**Nemf Ribosome quality control complex subunit NEMF in Mus musculus**

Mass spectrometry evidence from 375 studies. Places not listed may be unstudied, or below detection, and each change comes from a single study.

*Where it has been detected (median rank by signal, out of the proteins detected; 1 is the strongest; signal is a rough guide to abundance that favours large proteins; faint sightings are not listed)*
* LLC cells | #420 of 5500 (1 study)
* MH22a cells | #450 of 6300 (1 study)
* ML-1 cells | #580 of 7000 (1 study)
* B16 cells | #530 of 5600 (1 study)
* B16-F10 cells | #760 of 7400 (1 study)
* NSC-34 cells | #1000 of 6300 (1 study)
* lymph node T cells | #1100 of 7000 (1 study)
* round spermatids | #1200 of 6100 (2 studies, 740 to 1600)
* reticulocytes | #740 of 2500 (1 study)
* blood progenitor cells | #1400 of 8300 (1 study)
* embryo head | #1500 of 7400 (1 study)
* Hoxb8 progenitor cells | #1300 of 4800 (1 study)
* muscle stem cells | #1600 of 6900 (1 study)
* Th17 cells | #1300 of 4600 (2 studies, 490 to 2100)
* spermatogonia | #1500 of 5900 (2 studies, 1200 to 1800)
* neuroblastoma tumor | #1800 of 8200 (2 studies, 1500 to 2000)
* anterior presomitic mesoderm | #1700 of 7500 (1 study)
* cytotoxic T cells | #1600 of 6600 (5 studies, 1300 to 2000)
* BV-2 cells | #1600 of 6200 (3 studies, 1200 to 2200)
* LM3 cells | #1500 of 5800 (1 study)
* fibroblasts | #1800 of 7900 (1 study)
* N9 microglia | #1600 of 6300 (1 study)
* posterior presomitic mesoderm | #1800 of 7400 (1 study)
* spinal cord neural stem cells | #1500 of 5400 (1 study)
* pancreas | #1800 of 7400 (2 studies, 1500 to 2100)
* MutuDC cells | #1700 of 6400 (1 study)
* cortical astrocytes | #1700 of 6500 (1 study)
* somites | #1800 of 7500 (1 study)
* Pfa1 embryonic fibroblasts | #980 of 1900 (1 study)
* Th2 cells | #1900 of 7200 (2 studies, 1900 to 2000)
* B cells | #1900 of 6800 (2 studies, 1100 to 2800)
* E0771 cells | #1800 of 6000 (1 study)
* spermatocytes | #2000 of 7000 (1 study)
* activated B cells | #2100 of 7800 (2 studies, 1800 to 2400)
* C2C12 cells | #2000 of 7200 (1 study)
* RAW264.7 cells | #1700 of 5300 (3 studies, 1500 to 2200)
* embryonic fibroblasts | #2000 of 6400 (19 studies, middle half 1800 to 2500)
* head | #1900 of 5800 (1 study)
* gastruloids | #1800 of 5000 (1 study)
* BMA3.1A7 cells | #1900 of 5500 (1 study)
* glomeruli | #2600 of 9700 (1 study)
* kidney tubules | #2100 of 6100 (2 studies, 1800 to 2300)
* pluripotent stem cells | #2300 of 7000 (1 study)
* tendon | #1300 of 2300 (1 study)
* bone marrow pro/pre-B cells | #1700 of 4200 (1 study)
* forebrain | #2400 of 7600 (1 study)
* preosteoclasts | #2000 of 5600 (1 study)
* tenocytes | #2200 of 6200 (1 study)
* colon epithelial cells | #2300 of 6800 (3 studies, 2300 to 3100)
* embryonic stem cells | #2000 of 5100 (22 studies, middle half 1700 to 2600)
* Hoxb8-derived neutrophils | #1800 of 3900 (1 study)
* striatum | #2500 of 7800 (3 studies, 1400 to 2600)
* IMG microglial cells | #2500 of 7700 (2 studies, 2400 to 2700)
* CD8+ T cells | #2400 of 6700 (12 studies, middle half 1900 to 2900)
* cortical GFP-negative cells | #2000 of 4700 (1 study)
* T-cell blasts | #1900 of 4100 (1 study)
* embryo | #2200 of 5400 (2 studies, 1900 to 2500)
* ovary | #2300 of 5900 (1 study)
* bone marrow | #2600 of 7600 (2 studies, 2300 to 2900)
* NIH-3T3 cells | #2100 of 4900 (7 studies, 1600 to 2600)
* Paneth cells (Mus musculus with Salmonella enterica) | #2100 of 4600 (1 study)
* CLU177 cells | #2000 of 4100 (1 study)
* muscle satellite cells | #1600 of 2700 (1 study)
* KPK cells | #1900 of 3700 (1 study)
* J774A.1 cells | #2400 of 5900 (1 study)
* small intestine | #2400 of 6000 (2 studies, 2100 to 2700)
* lineage-negative bone marrow cells | #2000 of 4000 (1 study)
* γδT17 cells | #2400 of 6100 (1 study)
* hippocampal CA pyramidal cell layer | #1900 of 3800 (1 study)
* forebrain excitatory neurons | #2100 of 4700 (1 study)
* pancreatic cancer organoids | #2300 of 5100 (1 study)
* hepatocytes | #2800 of 7700 (2 studies, 1400 to 4200)
* activated CD4+ T cells | #2200 of 4600 (2 studies, 1900 to 2400)
* colon (Mus musculus with Citrobacter rodentium) | #2200 of 4700 (1 study)
* pancreatic islets | #2700 of 7200 (4 studies, 1600 to 3600)
* spleen B cells | #2500 of 5900 (2 studies, 2300 to 2700)
* intestinal organoids | #2400 of 5300 (2 studies)
* T cells | #2500 of 6100 (3 studies, 2000 to 3400)
* CGR8 cells | #2500 of 6000 (1 study)
* primary myoblasts | #2500 of 6000 (1 study)
* Ba/F3 cells | #2400 of 5300 (2 studies, 2200 to 2700)
* peritoneal exudate cells | #2300 of 4700 (1 study)
* Paneth cells | #2200 of 4600 (1 study)
* preCFU-E bone marrow progenitors | #2200 of 4400 (1 study)
* AML cells | #2500 of 5600 (1 study)
* hematopoietic progenitor cells | #2700 of 6600 (1 study)
* midbrain | #2400 of 5100 (1 study)
* bone marrow-derived macrophages | #2700 of 6200 (7 studies, 1300 to 3900)
* spinal cord macrophages | #3100 of 8400 (1 study)
* inhibitory forebrain neurons | #2100 of 3800 (1 study)
* pre-B cells | #1900 of 3100 (1 study)
* naive CD4+ T cells | #2000 of 3500 (2 studies, 2000 to 2100)
* MII oocytes | #2500 of 5200 (2 studies, 2300 to 2700)
* dentate gyrus granule cell layer | #2100 of 3700 (1 study)
* bone marrow inflammatory monocytes | #2900 of 6700 (1 study)
* natural killer cells | #2400 of 4600 (2 studies, 2200 to 2600)
* paw skin | #2900 of 6900 (2 studies, 2700 to 3200)
* pancreatic cancer cells | #3000 of 7100 (1 study)
* Neuro-2a cells | #3000 of 7200 (2 studies, 2000 to 4100)
* MIN6 cells | #2700 of 5600 (2 studies, 1900 to 3400)
* dorsal root ganglion | #3100 of 7900 (3 studies, 1400 to 4200)
* lung adenocarcinoma cells | #2600 of 5500 (1 study)
* thalamus | #3300 of 8800 (1 study)
* podocytes | #3100 of 7400 (1 study)
* thymus | #3200 of 7900 (2 studies, 2500 to 3800)
* KP-1 cells | #2200 of 3600 (1 study)
* kidney glomerulus | #3300 of 8800 (1 study)
* lung tumor | #2500 of 5000 (2 studies, 2500 to 2600)
* liver | #2700 of 5700 (52 studies, middle half 2000 to 3200)
* MEF cells | #2600 of 5100 (1 study)
* immortalized bone marrow-derived macrophages | #2800 of 5700 (2 studies, 2200 to 3300)
* cancer-associated fibroblasts | #2700 of 5500 (1 study)
* cultured microglia | #3100 of 7000 (1 study)
* bone marrow monocytes | #2400 of 4100 (1 study)
* lung fibroblasts | #3100 of 7100 (1 study)
* retina | #2500 of 4800 (3 studies, 2400 to 3000)
* RAW264.7 cells (Mus musculus with Streptococcus suis) | #2000 of 2800 (1 study)
* testis | #3200 of 7200 (5 studies, 1800 to 4700)
* late 1-cell embryo | #2700 of 5200 (2 studies, 2500 to 3000)
* CD4+ T cells | #3200 of 7100 (6 studies, 1000 to 4100)
* colon epithelium (Mus musculus with Citrobacter rodentium) | #3000 of 6300 (1 study)
* cultured hippocampal neurons | #2500 of 4400 (1 study)
* spinal cord stem cell cultures | #2600 of 4900 (1 study)
* brown adipose tissue | #3000 of 6100 (3 studies, 2800 to 4300)
* thoracic aorta | #3400 of 7900 (1 study)
* mIMCD-3 cells | #2600 of 4700 (1 study)
* naive CD8+ T cells | #2700 of 4700 (2 studies, 2600 to 2800)
* colon | #3500 of 8200 (4 studies, 3000 to 4600)
* heart left ventricle | #2800 of 5100 (2 studies, 2000 to 3600)
* heart | #2400 of 3600 (3 studies, 2200 to 2700)
* diaphragm | #3100 of 6100 (1 study)
* cerebral cortex | #3200 of 6700 (6 studies, 1800 to 4700)
* retinal progenitor cells | #2700 of 4700 (1 study)
* adipose tissue | #3200 of 6500 (1 study)
* pericytes | #2900 of 5000 (1 study)
* late 2-cell embryo | #2900 of 5200 (2 studies, 2700 to 3200)
* gonadal adipose tissue | #3200 of 6400 (1 study)
* liver sinusoidal endothelial cells | #3300 of 6500 (1 study)
* GT1-7 cells | #2500 of 3700 (1 study)
* large intestine | #3500 of 7300 (1 study)
* alveolar macrophages | #2600 of 4000 (1 study)
* marginal zone B cells | #2900 of 4900 (1 study)
* splenic marginal zone B cells | #2900 of 4900 (1 study)
* ileum | #3200 of 6100 (1 study)
* preMegE bone marrow progenitors | #2700 of 4200 (1 study)
* AML12 cells | #2600 of 4100 (3 studies, 2200 to 4200)
* nucleus accumbens | #3000 of 5400 (1 study)
* cortical neurons | #3100 of 5800 (6 studies, 2000 to 3700)
* immortalized macrophages | #2900 of 4900 (1 study)
* spleen | #3700 of 7800 (8 studies, middle half 2500 to 3900)
* cardiac outflow tract | #3300 of 6200 (1 study)
* Hepa 1-6 cells | #3300 of 6100 (2 studies, 2800 to 3700)
* brain | #3500 of 6900 (14 studies, middle half 2800 to 4000)
* cortical neurons (Mus musculus with West Nile virus) | #2900 of 4800 (1 study)
* peritoneal mast cells | #2900 of 4700 (1 study)
* intestinal crypts | #2700 of 4100 (1 study)
* kidney | #3400 of 6300 (14 studies, middle half 2900 to 4200)
* submandibular gland | #2700 of 3900 (1 study)
* hepatoma cells | #4000 of 8600 (1 study)
* nucleus pulposus | #2800 of 4300 (1 study)
* proximal colon | #3400 of 5900 (1 study)
* lung | #3600 of 6800 (10 studies, middle half 3500 to 3900)
* calvarial osteoblasts | #3000 of 4800 (1 study)
* splenic red pulp macrophages | #3500 of 6400 (1 study)
* calvaria | #3000 of 4600 (1 study)
* epididymal white adipose tissue | #3000 of 4800 (1 study)
* hippocampal neurons | #3800 of 7300 (2 studies, 3500 to 4100)
* cerebellum | #3500 of 6200 (2 studies, 2800 to 4100)
* glomerulus | #3500 of 6300 (3 studies, 3400 to 3900)
* stomach | #3900 of 7700 (3 studies, 2900 to 5600)
* macrophages | #3300 of 5500 (2 studies, 3200 to 3400)
* distal colon | #3500 of 6000 (1 study)
* bEnd.3 cells | #3300 of 5300 (2 studies, 2900 to 3800)
* small intestine epithelium | #3200 of 4900 (1 study)
* embryonic cerebral cortex | #3600 of 6200 (2 studies, 3300 to 4000)
* microglia | #3700 of 6300 (7 studies, 710 to 4200)
* neocortex | #3400 of 5100 (1 study)
* visceral adipose tissue | #4400 of 8700 (1 study)
* subcutaneous adipose tissue | #4500 of 8700 (1 study)
* hypothalamus | #4100 of 7100 (3 studies, 3800 to 4800)
* prefrontal cortex | #3800 of 6200 (3 studies, 3100 to 4100)
* peritoneal macrophages | #4000 of 6800 (1 study)
* intestine | #4200 of 7600 (3 studies, 2200 to 4800)
* primary neurons | #4700 of 9200 (1 study)
* iKras PDAC cells | #3500 of 5100 (1 study)
* mini-oocytes | #3900 of 6000 (1 study)
* subcutaneous white adipose tissue | #3900 of 6100 (3 studies, 3800 to 5000)
* astrocytes | #4000 of 6200 (1 study)
* small cell lung cancer cells | #3900 of 5700 (1 study)
* mast cells | #4200 of 6600 (1 study)
* gonadal white adipocytes | #4500 of 7600 (1 study)
* intestinal epithelial cells | #4500 of 7300 (1 study)
* hippocampus | #4600 of 7300 (7 studies, 3000 to 5100)
* sciatic nerve | #4600 of 7100 (2 studies, 4600 to 4700)
* forearm bone | #4400 of 6400 (1 study)

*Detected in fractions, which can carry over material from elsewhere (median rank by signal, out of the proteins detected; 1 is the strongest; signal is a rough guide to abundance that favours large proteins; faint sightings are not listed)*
* neocortex, 80S ribosomes | #200 of 2200 (1 study)
* testis, 80S ribosomes | #240 of 1400 (1 study)
* heart left ventricle, soluble fraction | #960 of 5500 (1 study)
* bone marrow, cytoplasm | #1700 of 8000 (1 study)
* C2C12 cells, cytoplasm | #1600 of 6900 (1 study)

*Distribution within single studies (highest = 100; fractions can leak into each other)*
* blastocyst 100, MII oocytes 67, morula 66, late 1-cell embryo 58, down to 4-cell embryo 49
* BV-2 cells 100, cultured microglia 45, microglia 26
* small intestine 100, bone marrow 90, spleen 84, stomach 74, down to heart 37
* dorsal root ganglion 100, paw skin 90, dorsal spinal cord 41, sciatic nerve 36
* fractions of neural stem cells: cytosol 100, whole 53, nucleus 17

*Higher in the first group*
* LPS + IL-4 stimulation vs naive — primary B cells from mouse lymph nodes, activated in culture — 2.5-fold (n=3)
* activated vs naive — primary B cells from mouse lymph nodes — 1.7-fold (n=3)
* LPS and IL-4 (24 h) vs naive — CD19+ B cells sorted from lymph nodes of adult C57BL/6 mice — 1.5-fold (n=3)
* TLR9 ligand added vs none, in wild-type B cells stimulated with anti-IgM and anti-CD40 — splenic CD23+ B cells from mice, purified and stimulated in vitro — 1.6-fold (n=4)
* TLR9 ligand added vs none, in Rock1 knockout B cells stimulated with anti-IgM and anti-CD40 — splenic CD23+ B cells from mice, purified and stimulated in vitro — 1.6-fold (n=4)
* anti-CD40 + IL-4 (40 h) vs naive — B cells purified from lymph nodes of adult C57BL/6 mice — 1.6-fold (n=3)
* anti-IgM (40 h) vs naive — B cells purified from lymph nodes of adult C57BL/6 mice — 2-fold (n=3)
* anti-IgM + anti-CD40 (40 h) vs naive — B cells purified from lymph nodes of adult C57BL/6 mice — 1.8-fold (n=3)
* anti-IgM + anti-CD40 + IL-4 (40 h) vs naive — B cells purified from lymph nodes of adult C57BL/6 mice — 1.8-fold (n=3)
* anti-IgM + IL-4 (40 h) vs naive — B cells purified from lymph nodes of adult C57BL/6 mice — 1.7-fold (n=3)
* CD3/CD28 stimulation for 48 h vs not stimulated, Foxk1 knockout — CD8+ T cells from wild-type mice — 1.7-fold (n=4)
* hepatocyte Tsc1 knockout with RagA GTP vs wild type — livers of adult female mice after 24 h fasting — 1.4-fold (n=4)
* zygotene vs leptotene spermatocytes — sorted male germ cells from mouse testis — 1.7-fold (n=3)

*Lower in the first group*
* rapamycin vs no rapamycin, both with anti-IgM + anti-CD40 + IL-4 — primary B cells from mouse lymph nodes, activated in culture — 1.6-fold (n=3)
* Ant2 knockout vs wild type — CD8 T cells from spleen of mice — quantified only in Wild type (n=5)
* CYLD-deficient vs wild-type, day 3 of reprogramming — mouse embryonic fibroblasts and early iPSC colonies during reprogramming with Yamanaka factors — 1.7-fold (n=3)
* CYLD-deficient vs wild-type, day 4 of reprogramming — mouse embryonic fibroblasts and early iPSC colonies during reprogramming with Yamanaka factors — 1.8-fold (n=3)
* APP NL-G-F knock-in vs wild type, 12 months old — CD11b-positive microglia isolated from cerebrum of mice — 1.6-fold (n=3)
* valinomycin vs vehicle — mouse NIH-3T3 fibroblasts — quantified only in DMSO control (n=3)
* postnatal day 15 vs day 10 — oocytes isolated from mouse ovaries — 1.6-fold (n=6)

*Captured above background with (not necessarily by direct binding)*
* anti-RBM5 mouse antibody pull-down vs no-antibody control, R6/2 model — brain tissue of wild-type and R6/2 Huntington's disease model mice, co-immunoprecipitation — quantified only in HD RBM5 mouse Ab (n=4)

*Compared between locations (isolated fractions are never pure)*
* MoVes vs large EVs — extracellular vesicles from mouse 4T1 breast cancer cells — 3.2-fold lower (n=3)
* GFP-positive interneurons vs GFP-negative cells, both sham — Mus musculus — 2.6-fold lower (n=6)
* dorsal spinal cord vs dorsal root ganglia — Mus musculus — 2.4-fold lower (n=6)
* kidney vs liver, ZT4 — Mus musculus nuclear extract — 1.7-fold lower (n=3)
* kidney vs liver, ZT10 — Mus musculus nuclear extract — 2-fold lower (n=3)
* liver vs brain — Mus musculus — 1.3-fold higher (n=2)
* nucleus vs whole cell input — mouse neural stem cells — 3.1-fold lower (n=4)
* nucleus vs cytosol — mouse neural stem cells — 6.1-fold lower (n=4)
* pDC vs cDC2 — Mus musculus — 4.9-fold lower (n=4)
* exosomes vs parental cell lysate — Mus musculus T-cell blasts — 3.6-fold lower (n=3)

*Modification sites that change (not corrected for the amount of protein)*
* S737 phosphorylation (Q8CCP0): JAK2 V617F vs wild-type JAK2, both untreated — mouse Ba/F3 pro-B cells expressing JAK2 — 1.7-fold lower (n=4)
* S737 phosphorylation (Q8CCP0): EPO vs untreated, wild-type JAK2 — mouse Ba/F3 pro-B cells expressing JAK2 — 4.6-fold lower (n=4)
* S738 phosphorylation (Q8CCP0): EPO vs untreated, wild-type JAK2 — mouse Ba/F3 pro-B cells expressing JAK2 — 2.3-fold lower (n=4)
* S738 phosphorylation (Q8CCP0): Ybx1 shRNA knockdown vs non-targeting shRNA — mouse Ba/F3 pro-B cells expressing JAK2 V617F — 1.7-fold higher (n=4)
* S738 phosphorylation (Q8CCP0): day 3 vs day 1 after plating, Erk1 R84H — mouse NIH3T3 cell clones stably expressing human Erk1 — 2.9-fold higher (n=3)
* S791 phosphorylation (Q8CCP0): pilocarpine-induced status epilepticus vs mock treatment, both 4 h after, diazepam given to both — hippocampus of adult male C57BL/6N mice — 1.6-fold lower (n=4)
* Y844 phosphotyrosine (Q8CCP0): Fgfr2 lacking exon 18 vs full-length Fgfr2 — mouse NMuMG mammary epithelial cells stably expressing the indicated construct — 2.4-fold higher (n=3)